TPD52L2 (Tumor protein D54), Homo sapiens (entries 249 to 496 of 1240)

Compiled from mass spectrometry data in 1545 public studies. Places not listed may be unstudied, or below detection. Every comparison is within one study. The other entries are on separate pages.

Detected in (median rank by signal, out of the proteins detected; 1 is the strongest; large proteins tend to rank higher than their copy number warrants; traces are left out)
umbilical vein endothelial cells — #570 of 4100 (6 studies, 300 to 730)
A549-ACE2 cells (Homo sapiens with Severe acute respiratory syndrome-related coronavirus) — #670 of 5700 (1 study)
WPMY-1 cells — #490 of 3100 (1 study)
subcutaneous adipose tissue — #490 of 3100 (4 studies, 380 to 640)
gastric cancer cell lines — #770 of 7500 (1 study)
A549-ACE2 cells (Homo sapiens with Severe acute respiratory syndrome coronavirus 2) — #670 of 5700 (3 studies, 440 to 870)
A549-ACE2 cells — #670 of 5700 (3 studies, 510 to 900)
Huh1 cells — #680 of 5900 (2 studies, 390 to 980)
bronchial epithelial cells (Homo sapiens with Severe acute respiratory syndrome-related coronavirus) — #660 of 5400 (1 study)
BT-20 cells — #700 of 6000 (2 studies, 250 to 1100)
brain microvascular endothelial cells — #620 of 4900 (5 studies, 520 to 690)
ARPE-19 cells — #730 of 6600 (2 studies, 620 to 840)
A549 cells — #700 of 6200 (32 studies, middle half 550 to 960)
SKM-1 cells — #700 of 6000 (1 study)
PeTa cells — #550 of 3700 (1 study)
neural progenitor cells — #690 of 5700 (5 studies, 520 to 1400)
RD cells — #800 of 7700 (2 studies, 390 to 1200)
Huh7 xenograft tumor (Homo sapiens with Mus musculus) — #600 of 4400 (1 study)
SGBS preadipocytes — #460 of 2600 (1 study)
HaCaT cells — #460 of 2500 (9 studies, middle half 430 to 530)
HFE145 cells — #440 of 2400 (1 study)
pancreatic tumor — #650 of 5100 (4 studies, 540 to 690)
A-498 cells — #670 of 5300 (2 studies, 650 to 700)
iPSC-derived dopaminergic neurons — #860 of 8800 (1 study)
pluripotent stem cells — #690 of 5600 (1 study)
KMS-34 cells — #630 of 4700 (1 study)
HFFF2 cells — #750 of 6700 (1 study)
SNU-423 cells — #750 of 6600 (1 study)
NALM-6 cells — #830 of 8100 (1 study)
motor cortex — #510 of 3000 (1 study)
bone marrow mesenchymal stem cells — #580 of 4000 (3 studies, 180 to 670)
tumor pericytes — #690 of 5600 (1 study)
aortic smooth muscle cells — #670 of 5300 (1 study)
HCC827 cells — #620 of 4500 (2 studies, 460 to 780)
T-REx-293 cells — #780 of 7100 (2 studies, 710 to 850)
SK-MEL-28 cells — #780 of 7000 (2 studies, 480 to 1100)
intrahepatic cholangiocarcinoma cell lines — #480 of 2700 (1 study)
mammary xenograft tumor (Homo sapiens with Mus musculus) — #840 of 8100 (1 study)
UT-7 cells — #720 of 5900 (1 study)
MM.1S cells — #700 of 5600 (8 studies, middle half 650 to 860)
LM3 cells — #680 of 5300 (1 study)
MIA PaCa-2 cells — #670 of 5100 (13 studies, middle half 550 to 880)
trophectoderm-like cells — #870 of 8600 (1 study)
MDA-MB-415 cells — #600 of 4000 (1 study)
pericytes (Homo sapiens with Severe acute respiratory syndrome coronavirus 2) — #760 of 6500 (1 study)
MCF7-TR cells — #340 of 1300 (1 study)
bronchial epithelial cells (Homo sapiens with Severe acute respiratory syndrome coronavirus 2) — #690 of 5400 (1 study)
NT2-D1 cells — #660 of 4800 (1 study)
adipose tissue mast cells — #520 of 3000 (1 study)
KGN cells — #610 of 4100 (3 studies, 320 to 630)
SK-N-SH cells (Homo sapiens with Severe acute respiratory syndrome coronavirus 2) — #650 of 4600 (1 study)
Jurkat cells — #740 of 5900 (18 studies, middle half 660 to 960)
neural stem cells — #880 of 8400 (2 studies, 500 to 1300)
MCF10A cells — #560 of 3400 (11 studies, middle half 520 to 870)
SK-N-BE(2)-C cells — #660 of 4700 (1 study)
paraganglioma — #560 of 3500 (1 study)
HFF-1 cells (Homo sapiens with Monkeypox virus) — #530 of 3000 (1 study)
blood platelets — #490 of 2600 (4 studies, 310 to 1500)
blastocyst — #740 of 5800 (1 study)
left atrium — #700 of 5300 (1 study)
osteosarcoma cells — #820 of 7100 (1 study)
OPM-2 cells — #880 of 8100 (1 study)
urothelial tumor cells — #590 of 3700 (1 study)
skeletal muscle myotubes — #570 of 3400 (2 studies, 400 to 750)
SCC13 cells — #650 of 4400 (1 study)
esophagus — #580 of 3400 (5 studies, 530 to 1200)
HepAD38 cells — #660 of 4400 (1 study)
OE19 cells — #560 of 3200 (1 study)
dermal interstitial fluid — #360 of 1300 (1 study)
ME-1 cells — #760 of 5800 (1 study)
RS4;11 cells — #760 of 5800 (1 study)
RPE1 cells — #550 of 3000 (5 studies, 250 to 1000)
H1688 cells — #470 of 2200 (1 study)
HPDE cells — #510 of 2500 (1 study)
THP-1 cells — #670 of 4400 (20 studies, middle half 490 to 960)
QH cells — #600 of 3500 (1 study)
SIG-M5 cells — #770 of 5800 (1 study)
colorectal adenoma — #730 of 5200 (2 studies, 680 to 780)
brown adipocytes — #560 of 3100 (1 study)
HT-1080 cells — #720 of 5000 (5 studies, 570 to 1000)
H226 cells — #570 of 3100 (1 study)
keratinocytes — #650 of 4100 (6 studies, 170 to 1400)
neuroepithelial stem cells — #580 of 3200 (1 study)
SET-2 cells — #790 of 5900 (1 study)
SiHa cells — #390 of 1400 (1 study)
RPMI-8226 cells — #710 of 4900 (3 studies, 700 to 740)
HSC-6 cells — #580 of 3200 (1 study)
AGS cells — #740 of 5300 (3 studies, 560 to 960)
SK-N-BE(2) cells — #830 of 6600 (2 studies, 610 to 1000)
HK-2 cells — #700 of 4600 (2 studies, 600 to 790)
DKFZ-BT66 cells — #780 of 5700 (1 study)
kidney tubular epithelial cells — #980 of 9200 (1 study)
carotid artery — #480 of 2200 (1 study)
HaCaT cells (Homo sapiens with Human alphaherpesvirus 1) — #780 of 5800 (1 study)
cardiac fibroblasts — #580 of 3200 (2 studies, 340 to 820)
HFE cells — #420 of 1700 (1 study)
neuroblastoma cells — #410 of 1600 (3 studies, 180 to 1200)
KM12SM cells — #850 of 6700 (1 study)
bronchoalveolar lavage fluid (Homo sapiens with Severe acute respiratory syndrome coronavirus 2) — #280 of 720 (1 study)
MOLT-4 cells — #780 of 5600 (2 studies, 680 to 870)
right ventricle myocardium — #540 of 2600 (1 study)
hESC-derived organoids — #880 of 7200 (1 study)
ECRF24 cells — #600 of 3300 (1 study)
tumor — #830 of 6200 (1 study)
HK-2 cells (Homo sapiens with Severe acute respiratory syndrome coronavirus 2) — #690 of 4300 (1 study)
memory T cells — #780 of 5500 (1 study)
Caki-2 cells — #490 of 2100 (2 studies, 340 to 640)
SW1463 cells — #990 of 8600 (1 study)
hematopoietic stem cells — #630 of 3500 (1 study)
PL45 cells — #530 of 2500 (1 study)
SW620 cells — #760 of 5000 (6 studies, 600 to 850)
QBI-293 cells — #900 of 7000 (1 study)
PLB-985 cells — #830 of 5900 (1 study)
NCI-H1568 cells — #910 of 7200 (1 study)
LN-229 cells — #480 of 2000 (2 studies, 390 to 570)
THP-1 cells (Homo sapiens with Mycobacterium marinum) — #600 of 3100 (1 study)
CuFi-5 cells — #660 of 3700 (1 study)
left ventricle myocardium — #560 of 2700 (3 studies, 270 to 740)
rectal cancer — #690 of 4000 (1 study)
NUGC cells — #520 of 2200 (1 study)
DLD-1 cells — #710 of 4200 (8 studies, middle half 630 to 830)
MelJuSo cells — #780 of 5000 (2 studies, 520 to 1000)
Huh-7 Lunet cells — #570 of 2700 (1 study)
fibroblasts — #830 of 5700 (6 studies, 300 to 1800)
articular cartilage — #680 of 3800 (2 studies, 300 to 1100)
BT-549 cells — #840 of 5900 (4 studies, 770 to 1600)
myotubes — #550 of 2500 (3 studies, 530 to 820)
pancreatic stellate cells — #570 of 2600 (2 studies, 160 to 970)
HCCLM3 cells — #850 of 5800 (1 study)
Tig120 fibroblasts — #650 of 3500 (1 study)
vertebra — #840 of 5700 (1 study)
pericytes (Homo sapiens with Human immunodeficiency virus 1 with Severe acute respiratory syndrome coronavirus 2) — #900 of 6500 (1 study)
MV4-11 cells — #890 of 6300 (6 studies, 580 to 1400)
hTERT-BJ-5ta fibroblasts — #540 of 2300 (1 study)
iPSC-derived macrophages — #750 of 4500 (4 studies, 170 to 2200)
MKN45 cells — #550 of 2400 (1 study)
iPSC-derived microglia — #780 of 4800 (4 studies, 180 to 1000)
gingival crevicular fluid (Homo sapiens with microbial community) — #560 of 2500 (1 study)
HPAC cells — #550 of 2400 (3 studies, 450 to 1100)
myoblasts — #580 of 2700 (2 studies, 450 to 720)
chronic lymphocytic leukemia cells — #700 of 3800 (3 studies, 680 to 1600)
A549 cells (Homo sapiens with Influenza B virus) — #820 of 5300 (1 study)
MKN cells — #530 of 2200 (1 study)
TT cells — #1000 of 8100 (1 study)
HFFF-TERT fibroblasts — #940 of 6900 (2 studies, 930 to 950)
left ventricle — #800 of 5000 (5 studies, 720 to 1200)
pancreatic ductal adenocarcinoma xenograft (Homo sapiens with Mus musculus) — #600 of 2800 (1 study)
mitral valve — #490 of 1900 (2 studies, 460 to 530)
NB1 cells — #1000 of 8300 (2 studies, 590 to 1500)
CFPAC-1 cells — #530 of 2200 (2 studies, 460 to 600)
OECM-1 cells — #940 of 6700 (1 study)
A549 cells (Homo sapiens with Influenza A virus) — #960 of 7100 (4 studies, 580 to 2200)
BT-474 cells — #880 of 5800 (4 studies, 390 to 2400)
mesangial cells — #960 of 6800 (1 study)
urothelial tumoroids — #720 of 3800 (1 study)
1BR3-hTERT cells — #1000 of 7400 (1 study)
K562 cells — #900 of 5900 (23 studies, middle half 590 to 1500)
KG-1 cells — #900 of 6000 (1 study)
SW48 cells — #680 of 3400 (1 study)
iPSC-derived astrocytes (Homo sapiens with JC polyomavirus) — #1000 of 7600 (1 study)
RMG-1 cells — #590 of 2500 (1 study)
patient-derived glioblastoma cells — #750 of 4100 (1 study)
WM239A cells — #1000 of 7200 (1 study)
alveolar type 2 epithelial cells — #600 of 2600 (1 study)
cultured breast cell line — #980 of 6900 (1 study)
mesenchymal stem cells — #820 of 4800 (4 studies, 270 to 1600)
glomerulus — #480 of 1600 (6 studies, 350 to 670)
ERα-CALUX cells — #810 of 4700 (1 study)
fibroblasts (Homo sapiens with human cytomegalovirus) — #960 of 6600 (1 study)
DKFZ-BT40 cells — #890 of 5600 (1 study)
prostate cancer organoids — #1000 of 7100 (1 study)
testis — #900 of 5700 (1 study)
HFFF-TERT fibroblasts (Homo sapiens with Vaccinia virus) — #990 of 6900 (2 studies, 990 to 1000)
HEK293T cells — #860 of 5200 (47 studies, middle half 690 to 1100)
bronchial epithelial cells — #730 of 3700 (3 studies, 290 to 980)
AML cells — #920 of 5800 (4 studies, 560 to 1300)
BEAS-2B cells — #600 of 2500 (3 studies, 450 to 670)
right atrium — #870 of 5200 (2 studies, 760 to 980)
LP-1 cells — #1100 of 8100 (1 study)
Flp-In T-REx 293 cells — #1100 of 8300 (1 study)
lymph node perfusate — #460 of 1500 (1 study)
enteroids — #970 of 6300 (1 study)
astrocytes — #770 of 4000 (3 studies, 520 to 870)
glioma stem cells — #1000 of 7000 (3 studies, 550 to 1600)
astrocytes (Homo sapiens with Severe acute respiratory syndrome coronavirus 2) — #910 of 5600 (1 study)
HEK293 cells — #890 of 5300 (52 studies, middle half 700 to 1200)
skin — #720 of 3400 (11 studies, middle half 540 to 1000)
lung tumor — #850 of 4700 (5 studies, 620 to 930)
pancreatic islets — #840 of 4700 (3 studies, 340 to 2100)
glioblastoma cells — #740 of 3600 (7 studies, 280 to 1500)
adrenal gland — #980 of 6300 (3 studies, 780 to 1300)
valve interstitial cells — #1100 of 7600 (1 study)
carotid atherosclerotic plaque — #680 of 3000 (2 studies, 370 to 990)
MKL-1 cells (Homo sapiens with Merkel cell polyomavirus) — #770 of 3900 (1 study)
glioblastoma tumor — #690 of 3100 (1 study)
JeKo-1 cells — #920 of 5500 (1 study)
Ewing sarcoma cells — #1100 of 7300 (1 study)
melanoma — #1100 of 7300 (3 studies, 650 to 1300)
internal thoracic artery endothelial cells — #680 of 3000 (1 study)
intracellular in epithelial cells (Pseudomonas aeruginosa with Homo sapiens) — #810 of 4200 (1 study)
A549 cells (Homo sapiens with Severe acute respiratory syndrome coronavirus 2) — #800 of 4100 (4 studies, 590 to 1200)
ovarian carcinoma — #830 of 4400 (1 study)
retinal pigment epithelium — #1100 of 7100 (1 study)
naive T cells — #920 of 5400 (1 study)
RC-K8 cells — #1100 of 7800 (1 study)
HFFF2 cells (Homo sapiens with Human betaherpesvirus 5) — #1000 of 6800 (1 study)
double-positive cells — #960 of 5800 (1 study)
astrocytes (Homo sapiens with Human immunodeficiency virus 1 with Severe acute respiratory syndrome coronavirus 2) — #950 of 5600 (1 study)
THP-1 cells (Homo sapiens with Semliki Forest virus) — #890 of 4900 (1 study)
colorectal tumor — #810 of 4000 (5 studies, 670 to 1200)
SU-DIPGXIII cells — #650 of 2600 (1 study)
prostate cancer cells — #860 of 4500 (4 studies, 240 to 1100)
fibroblasts (Homo sapiens with Human betaherpesvirus 5) — #1100 of 6900 (1 study)
peripheral blood mononuclear cells — #990 of 5900 (5 studies, 390 to 1200)
B cells — #850 of 4400 (2 studies, 720 to 990)
N/TERT-1 keratinocytes — #1100 of 6900 (1 study)
bladder cancer cell lines — #900 of 4900 (1 study)
2102Ep cells — #730 of 3200 (1 study)
thyroid gland — #810 of 4000 (3 studies, 800 to 940)
seminal vesicle — #550 of 1800 (1 study)
iPSC-derived cardiomyocytes — #880 of 4600 (8 studies, middle half 830 to 1200)
exocrine pancreas — #990 of 5800 (2 studies, 880 to 1100)
3D intestinal model — #420 of 1100 (1 study)
pancreatic neuroendocrine neoplasm — #1100 of 7000 (1 study)
Mast97 cells — #1200 of 8700 (1 study)
blood neutrophils — #810 of 3800 (9 studies, middle half 600 to 910)
granulosa cells — #830 of 4000 (4 studies, 680 to 980)
OCI-AML3 cells — #840 of 4100 (3 studies, 820 to 930)
bone marrow stromal stem cells — #810 of 3700 (1 study)
kidney organoids — #830 of 3800 (2 studies, 590 to 1100)
MRC-5 cells (Homo sapiens with Simian adenovirus Y25 with Severe acute respiratory syndrome coronavirus 2) — #1000 of 5900 (1 study)
ovary — #800 of 3600 (2 studies)
SK-HEP-1 cells — #800 of 3600 (1 study)
neurons — #1000 of 5800 (1 study)
SeAx cells — #790 of 3500 (1 study)
U1 cells (Homo sapiens with Human immunodeficiency virus 1) — #1100 of 6400 (1 study)
HL-60 cells — #900 of 4600 (6 studies, 360 to 2600)
H460 cells — #930 of 4800 (2 studies, 760 to 1100)
low-density neutrophils — #760 of 3200 (1 study)
embryonic stem cells — #1100 of 7100 (6 studies, 690 to 1800)
visceral adipose tissue — #640 of 2300 (3 studies, 430 to 700)
Huh7 cells (Homo sapiens with SARS coronavirus) — #1100 of 6500 (1 study)
breast tumor — #770 of 3200 (9 studies, middle half 450 to 1000)
GP2d cells — #1100 of 6200 (1 study)
NUGC-4 cells — #660 of 2300 (1 study)
esophageal epithelium — #680 of 2500 (1 study)
SNU-475 cells — #440 of 1000 (1 study)
nasal secretions — #510 of 1400 (1 study)